== Putative phage infection protein (SAUSA300_2578) in Staphylococcus aureus [A0A0H2XF74] ==

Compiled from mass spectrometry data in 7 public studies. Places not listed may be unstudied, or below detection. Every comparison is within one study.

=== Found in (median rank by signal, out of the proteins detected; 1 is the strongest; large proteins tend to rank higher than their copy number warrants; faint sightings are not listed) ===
- cultured cells: #740 of 1400 (6 studies, 520 to 970)

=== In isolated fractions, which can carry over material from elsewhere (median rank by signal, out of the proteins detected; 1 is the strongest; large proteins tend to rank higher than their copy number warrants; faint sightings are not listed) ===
- cultured cells, cell surface: #91 of 560 (1 study)
- cultured cells, culture medium: #220 of 1400 (1 study)

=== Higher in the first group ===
- 6 µM L15 (5 h) vs DMSO — Staphylococcus aureus USA300 Lac (JE2) cells — 1.5-fold (n=4)
- cefazolin (16 µg/mL) vs untreated — Staphylococcus aureus USA300 JE2 cultures in BHI broth — 1.6-fold (n=3)
- growth in milk vs growth on BHI — Staphylococcus aureus JE2 (MRSA) cultures grown on agar — 2.3-fold (n=5)
- growth in milk vs growth on bovine serum — Staphylococcus aureus JE2 (MRSA) cultures grown on agar — 7.3-fold (n=5)

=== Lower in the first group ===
- 16 h vs 3 h of growth — cells of Staphylococcus aureus USA300 LAC grown in TSB — 1.6-fold (n=4)
- 16 h vs 3 h of growth — secreted proteins from Staphylococcus aureus USA300 LAC cultures grown in TSB — 3-fold (n=4)
- growth on bovine serum vs growth on BHI — Staphylococcus aureus JE2 (MRSA) cultures grown on agar — 2.8-fold (n=5)